## UDP-N-acetylglucosamine 1-carboxyvinyltransferase (murA) in Cupriavidus metallidurans

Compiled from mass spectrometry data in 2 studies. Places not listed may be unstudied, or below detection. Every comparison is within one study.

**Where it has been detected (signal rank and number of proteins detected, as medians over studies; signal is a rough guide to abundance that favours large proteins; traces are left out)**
cultured cells	#370 of 1900 (2 studies, 340 to 390)

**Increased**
Cupriavidus metallidurans CH34 cells in mineral water | copper ions (3 days) vs untreated | 2.3-fold (n=3)
Cupriavidus metallidurans CH34 cells in mineral water | copper ions (4 days) vs untreated | 2.9-fold (n=3)